# rps4 Small ribosomal subunit protein uS4c in Triticum aestivum [Q95H61]

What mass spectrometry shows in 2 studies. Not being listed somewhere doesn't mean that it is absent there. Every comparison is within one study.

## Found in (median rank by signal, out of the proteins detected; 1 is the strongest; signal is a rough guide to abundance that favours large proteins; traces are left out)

leaf: no. 88 of 4100 (1 study)
root: no. 1300 of 6100 (1 study)

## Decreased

drought (20% PEG-6000, 8 days) vs control — leaves of hydroponically grown wheat seedlings (cultivar Leningradskaya 6) — 1.6-fold (n=3)